**3-mercaptopyruvate sulfurtransferase (ZMO1460) in Zymomonas mobilis**

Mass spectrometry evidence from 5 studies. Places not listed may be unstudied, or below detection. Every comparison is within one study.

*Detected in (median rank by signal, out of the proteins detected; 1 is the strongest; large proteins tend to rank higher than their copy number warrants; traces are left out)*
- cultured cells  #620 of 1500 (5 studies, 480 to 750)

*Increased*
- extracellular fraction (culture supernatant) of Zymomonas mobilis ZM4 expressing Caulobacter crescentus glycosyl hydrolase GH3; cellobiose-adapted growth vs glucose growth: 1.9-fold (n=3)
- Zymomonas mobilis ZM4 cells grown in minimal medium with glucose vs Zymomonas mobilis ZM4 cells grown in rich medium with glucose; minimal vs rich medium, anaerobic, growth phase: 2.1-fold (n=3)
- Zymomonas mobilis ZM4 cells grown in minimal medium with glucose vs Zymomonas mobilis ZM4 cells grown in rich medium with glucose; minimal vs rich medium, anaerobic, stationary phase: 2.3-fold (n=3)